== Pseudomonas aeruginosa PA2378 Probable aldehyde dehydrogenase ==

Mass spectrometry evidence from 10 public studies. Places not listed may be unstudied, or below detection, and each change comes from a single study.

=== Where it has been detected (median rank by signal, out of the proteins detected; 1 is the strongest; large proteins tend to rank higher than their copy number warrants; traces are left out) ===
- cultured cells (Pseudomonas aeruginosa with Pseudomonas phage phiKZ): #620 of 3000 (2 studies, 580 to 650)
- cultured cells: #980 of 3100 (8 studies, middle half 580 to 1200)
- cultured cells (Pseudomonas aeruginosa with Pseudomonas phage WCHPA-P1): #1200 of 3400 (1 study)

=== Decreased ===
- Pseudomonas aeruginosa clinical isolate LESB58 grown in cation-adjusted Mueller-Hinton broth; aztreonam (4 h) vs untreated 4 h control: 1.9x (n=4)
- Pseudomonas aeruginosa clinical isolate LESB58 grown in cation-adjusted Mueller-Hinton broth; piperacillin (4 h) vs untreated 4 h control: 2x (n=4)